CAV1 (Caveolin) in Gallus gallus

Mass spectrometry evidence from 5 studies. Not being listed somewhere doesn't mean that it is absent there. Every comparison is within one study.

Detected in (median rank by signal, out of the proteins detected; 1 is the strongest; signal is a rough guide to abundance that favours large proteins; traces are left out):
embryonic fibroblasts	rank 180 of 2300 (1 study)
DF-1 cells	rank 720 of 2800 (1 study)
DF-1 cells (Gallus gallus with Infectious bursal disease virus)	rank 820 of 2900 (1 study)
breast muscle	rank 580 of 1300 (1 study)
bursa of Fabricius (Gallus gallus with Reticuloendotheliosis virus)	rank 1600 of 5600 (1 study)

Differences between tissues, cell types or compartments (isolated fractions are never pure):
migrasomes (collagen) vs cell body [Gallus gallus embryo cells]: 1.7-fold higher (n=3)